# Bad (Bcl2-associated agonist of cell death), Mus musculus

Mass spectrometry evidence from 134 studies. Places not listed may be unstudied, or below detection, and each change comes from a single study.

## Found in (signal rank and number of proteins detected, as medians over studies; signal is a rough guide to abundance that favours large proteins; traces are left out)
  hepatoma cells	no. 970 of 8600 (1 study)
  orthotopic ovarian tumor	no. 440 of 930 (1 study)
  intestinal crypts	no. 1100 of 4100 (1 study)
  glomerulus	no. 2300 of 7400 (2 studies, 2000 to 2600)
  intestine	no. 2400 of 7800 (2 studies, 1700 to 3100)
  round spermatids	no. 2200 of 6100 (2 studies, 1800 to 2500)
  primary myoblasts	no. 2400 of 6000 (1 study)
  mammary tumor cells	no. 1700 of 2700 (1 study)
  hepatocytes	no. 2600 of 5300 (2 studies, 1800 to 3400)
  kidney tubules	no. 2800 of 6100 (2 studies, 2700 to 2900)
  cerebellum	no. 3100 of 6900 (3 studies, 2500 to 4600)
  spinal cord stem cell cultures	no. 3300 of 7700 (1 study)
  olfactory bulb	no. 2300 of 3600 (1 study)
  cortex	no. 3100 of 6700 (1 study)
  cortical neurons	no. 3000 of 6000 (3 studies, 3000 to 3800)
  ovary	no. 3500 of 7900 (1 study)
  mIMCD3 cells	no. 3000 of 5400 (1 study)
  pancreatic cancer cells	no. 3500 of 7100 (1 study)
  AML12 cells	no. 3100 of 5600 (2 studies, 1700 to 4500)
  mast cells	no. 3400 of 6600 (1 study)
  stomach	no. 3800 of 8000 (2 studies, 3300 to 4200)
  liver	no. 3500 of 6800 (19 studies, middle half 2500 to 4400)
  kidney glomerulus	no. 4000 of 8800 (1 study)
  small cell lung cancer cells	no. 3200 of 5700 (1 study)
  lung	no. 3800 of 7900 (7 studies, 1600 to 5500)
  pancreatic epithelial cells	no. 3100 of 5400 (1 study)
  podocytes	no. 3700 of 7400 (1 study)
  reprogrammed hepatocytes	no. 2700 of 3800 (1 study)
  sciatic nerve	no. 3300 of 5800 (2 studies, 2600 to 4000)
  brown adipose tissue	no. 3400 of 6000 (2 studies, 3000 to 3800)
  epididymal white adipose tissue	no. 3600 of 6700 (2 studies, 3500 to 3800)
  subcutaneous white adipose tissue	no. 3700 of 6900 (2 studies, 2800 to 4600)
  J774A.1 cells	no. 3400 of 5900 (1 study)
  immortalized bone marrow-derived macrophages	no. 3200 of 4900 (2 studies, 2400 to 4000)
  hypothalamus	no. 3600 of 6300 (3 studies, 1500 to 4200)
  femur	no. 3600 of 6200 (1 study)
  kidney	no. 3600 of 6300 (6 studies, 3100 to 5000)
  heart	no. 3400 of 5500 (3 studies, 2300 to 3600)
  testis	no. 4200 of 8500 (4 studies, 2100 to 7300)
  intestinal epithelial cells	no. 4000 of 7300 (1 study)
  BMA3.1A7 cells	no. 3500 of 5500 (1 study)
  hippocampus	no. 3500 of 5700 (6 studies, 2100 to 3900)
  small intestine epithelium	no. 3300 of 4900 (1 study)
  bone marrow-derived macrophages	no. 3800 of 6400 (4 studies, 3700 to 5100)
  Hepa 1-6 cells	no. 4200 of 7800 (1 study)
  NIH-3T3 cells	no. 3300 of 4900 (3 studies, 2400 to 4400)
  pelvis	no. 3800 of 6100 (1 study)
  fibroblasts	no. 4400 of 7900 (1 study)
  retina	no. 4100 of 6900 (2 studies, 4000 to 4200)
  thalamus	no. 4700 of 8800 (1 study)
  forearm bone	no. 4000 of 6400 (1 study)
  spermatocytes	no. 4200 of 7000 (1 study)
  glomeruli	no. 5100 of 9700 (1 study)
  AML cells	no. 3900 of 5600 (1 study)
  RAW264.7 cells	no. 4100 of 6200 (1 study)
  colon	no. 5000 of 8800 (3 studies, 4800 to 5000)
  colon epithelial cells	no. 4400 of 6800 (1 study)
  embryonic fibroblasts	no. 4400 of 6900 (9 studies, middle half 4000 to 4900)
  muscle stem cells	no. 4400 of 6900 (1 study)
  spleen	no. 5000 of 8600 (3 studies, 5000 to 5800)
  cultured microglia	no. 4600 of 7000 (1 study)
  brain	no. 4700 of 7500 (11 studies, middle half 3900 to 4900)
  cerebral cortex	no. 4700 of 7000 (4 studies, 3300 to 4900)
  BV-2 cells	no. 5100 of 8100 (1 study)
  embryonic stem cells	no. 4800 of 7200 (2 studies, 4000 to 5600)
  large intestine	no. 5000 of 7300 (1 study)
  MIN6 cells	no. 5500 of 8300 (1 study)
  subcutaneous adipose tissue	no. 6000 of 8700 (1 study)
  visceral adipose tissue	no. 6100 of 8700 (1 study)

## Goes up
  Lonp1 siRNA knockdown vs non-targeting siRNA, both in Clpp knockout cells — immortalized mouse embryonic fibroblasts — quantified only in CLPP KO + LONP1 KD (n=3)
  Foxn1 overexpression vs GFP control, both in normoxia — cultured mouse keratinocytes co-cultured with dermal fibroblasts — 2.9x
  Foxn1 overexpression vs GFP control, both in hypoxia — cultured mouse keratinocytes co-cultured with dermal fibroblasts — 5.5x
  4 weeks vs 1 week of age — kidney of C57BL/6J mice — 1.5x (n=10)
  NPLC0393 vs no NPLC0393, both with CCl4 — liver of male C57BL/6 mice — 2.3x (n=3)
  hepatocyte Tsc1 knockout with RagA GTP vs wild type — livers of adult female mice after 24 h fasting — 1.9x (n=4)
  IgE and IL-33 vs untreated — cultured primary mouse mast cells — 1.7x (n=4)
  IL-4 and IL-33 vs untreated — cultured primary mouse mast cells — 1.6x (n=4)
  Ube2h conditional knockout (Vav1-Cre) vs wild type — sorted blood reticulocytes of mice — 1.5x (n=3)
  round spermatids vs late diplotene spermatocytes — sorted male germ cells from mouse testis — 1.8x (n=3)
  early pachytene vs zygotene spermatocytes — sorted male germ cells from mouse testis — 1.6x (n=3)
  early diplotene vs late pachytene spermatocytes — sorted male germ cells from mouse testis — 2.3x (n=3)

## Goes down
  CD3/CD28 activation for 24 h vs non-stimulated, empty vector — primary CD4+ T cells from mice transduced with an empty vector — 1.6x (n=4)
  CD3/CD28 activation for 48 h vs non-stimulated, empty vector — primary CD4+ T cells from mice transduced with an empty vector — 1.7x (n=4)
  Clpp knockout vs control, both with non-targeting siRNA — immortalized mouse embryonic fibroblasts — quantified only in control (n=3)
  ischemia-reperfusion injury vs sham, both on control diet — kidney of male mice — 1.8x (n=3)
  CCl4 vs olive oil control — liver of male C57BL/6 mice — 1.6x (n=3)
  hepatocyte-specific Atg7 knockout vs control — cytoplasmic fraction of livers from 3-month-old C57BL/6 mice — 2.1x
  Neisseria OMVs (50 µg/mL, 24 h) vs PBS — mouse macrophages in culture — 3.4x (n=3)
  24 h 2D culture of primary hepatocytes vs whole liver — primary hepatocytes isolated from liver of adult male C57BL/6NTac mice and 2D-cultured vs liver of adult male C57BL/6NTac mice — 2.6x (n=8)

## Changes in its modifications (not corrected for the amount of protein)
  S112 phosphorylation (Q61337): insulin (100 nM, 10 min) vs no insulin, in TNF-treated cells — mouse 3T3-L1 adipocytes differentiated in culture — 2.6x higher (n=4)
  S112 phosphorylation (Q61337): insulin (100 nM, 10 min) vs no insulin, in antimycin A-treated cells — mouse 3T3-L1 adipocytes differentiated in culture — 2.5x higher (n=4)
  S112 phosphorylation (Q61337): MEK inhibitor vs DMSO — mouse Ba/F3 pro-B cells expressing JAK2 V617F — 1.7x lower (n=4)
  S112 phosphorylation (Q61337): HBSS starvation (1 h) vs fed DMEM, in ULK1-re-expressing cells — ULK1/ULK2 double knockout mouse embryonic fibroblasts — 1.7x lower (n=5)
  S112 phosphorylation (Q61337): long-acting glucagon analogue vs vehicle, chow diet — liver of mice — 2.5x higher (n=4)
  S112 phosphorylation (Q61337): Fgfr2 lacking exon 18 vs full-length Fgfr2 — mouse NMuMG mammary epithelial cells stably expressing the indicated construct — quantified only in Fgfr2-dE18 (n=4)
  S136 phosphorylation (Q61337): long-acting glucagon analogue vs vehicle, chow diet — liver of mice — 2.6x higher (n=4)
  S155 phosphorylation (Q61337): enalapril and metoprolol vs saline, in sham-operated mice — left ventricle tissue of adult mice — 2.1x lower (n=6)
  S155 phosphorylation (Q61337): long-acting glucagon analogue vs vehicle, chow diet — liver of mice — 2.5x higher (n=4)
  S170 phosphorylation (Q61337): dexamethasone vs untreated, both insulin-stimulated — mouse 3T3-L1 adipocytes differentiated in culture — 3.1x higher (n=4)
  S170 phosphorylation (Q61337): antimycin A vs untreated, both insulin-stimulated — mouse 3T3-L1 adipocytes differentiated in culture — 4.1x higher (n=4)
  S170 phosphorylation (Q61337): dexamethasone vs untreated, both unstimulated — mouse 3T3-L1 adipocytes differentiated in culture — 4.9x higher (n=4)
  S170 phosphorylation (Q61337): EPO vs untreated, wild-type JAK2 — mouse Ba/F3 pro-B cells expressing JAK2 — 2.8x higher (n=4)
  S170 phosphorylation (Q61337): ruxolitinib and EPO vs EPO alone, wild-type JAK2 — mouse Ba/F3 pro-B cells expressing JAK2 — 3.4x lower (n=4)
  S170 phosphorylation (Q61337): Dp1Tyb (three Dyrk1a copies) vs Dp1Tyb with Dyrk1a reduced to two copies — embryonic hearts of E13.5 mice — 1.4x higher (n=5)
  S170 phosphorylation (Q61337): long-acting glucagon analogue vs vehicle, chow diet — liver of mice — 1.9x higher (n=4)
  S170 phosphorylation (Q61337): 32 °C vs 37 °C, both in 350 mOsm/l medium — quiescent primary lung fibroblasts from mice, grown to confluence in culture — 2.2x lower (n=2)